# Sodium fluoroacetate and the metabolome of Toxoplasma gondii tachyzoites in human myotubes (negative mode)

Sodium fluoroacetate is converted in cells to fluorocitrate, which inhibits aconitase, the TCA-cycle enzyme that turns citrate into isocitrate. Toxoplasma gondii tachyzoites growing in human KD3 myotubes were exposed to 500 µM of the compound for three days, a dose that largely halts their replication. Controls received water. Filter-purified parasites were compared with untreated ones by HILIC LC-MS in negative ion mode.

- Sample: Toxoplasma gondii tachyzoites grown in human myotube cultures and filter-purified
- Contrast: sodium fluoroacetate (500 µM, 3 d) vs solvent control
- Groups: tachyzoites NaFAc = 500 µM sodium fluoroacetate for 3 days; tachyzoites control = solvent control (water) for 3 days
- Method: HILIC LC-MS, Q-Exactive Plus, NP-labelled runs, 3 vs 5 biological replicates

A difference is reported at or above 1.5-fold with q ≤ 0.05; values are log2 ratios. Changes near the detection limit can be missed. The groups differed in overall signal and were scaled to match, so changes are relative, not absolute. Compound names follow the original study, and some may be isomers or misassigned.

Of 60 compounds compared, 15 were higher and 7 lower in “tachyzoites NaFAc” than in “tachyzoites control”.

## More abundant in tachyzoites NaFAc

| name | log2 ratio | consistent replicates | q |
| --- | --- | --- | --- |
| Glutamine | +2.9 | 3/3 | 8e-07 |
| Hypoxanthine | +2.9 | 3/3 | 3e-07 |
| Creatine | +2.4 | 3/3 | 2e-07 |
| UDP-N-acetylglucosamine | +2.4 | 3/3 | 0.03 |
| Orotic acid | +2.4 | 3/3 | 0.003 |
| Aconitic acid | +2.2 | 3/3 | 3e-07 |
| N-Acetylglucosamine 1-phosphate | +1.8 | 3/3 | 2e-05 |
| Threonine | +1.5 | 3/3 | 0.0004 |
| Inosine | +1.5 | 3/3 | 2e-06 |
| N-Acetylaspartic acid | +1.4 | 3/3 | 3e-05 |
| Taurine | +1.4 | 3/3 | 5e-06 |
| Guanosine | +1.1 | 3/3 | 0.0005 |
| Adenosine | +1.1 | 3/3 | 0.0004 |
| Glycine | +1.1 | 3/3 | 0.0004 |
| Serine | +0.7 | 3/3 | 0.004 |

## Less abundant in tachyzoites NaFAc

| metabolite | log2 ratio | consistent replicates | q |
| --- | --- | --- | --- |
| AMP | -2.6 | 3/3 | 0.005 |
| Succinic acid | -1.2 | 3/3 | 0.0001 |
| Arachidic acid | -1.2 | 3/3 | 5e-06 |
| FA 24:1 | -1.1 | 3/3 | 2e-05 |
| N-Acetylalanine | -1.1 | 3/3 | 0.003 |
| cAMP | -0.9 | 3/3 | 0.006 |
| Nicotinic acid | -0.8 | 3/3 | 0.04 |

Aconitic acid rises 4.5-fold and succinic acid falls 2.4-fold, which fits a block at aconitase. Nucleosides, hypoxanthine, orotic acid and amino-sugar intermediates such as UDP-N-acetylglucosamine also accumulate. The host cells were treated too, and replication arrest itself may cause some of these shifts.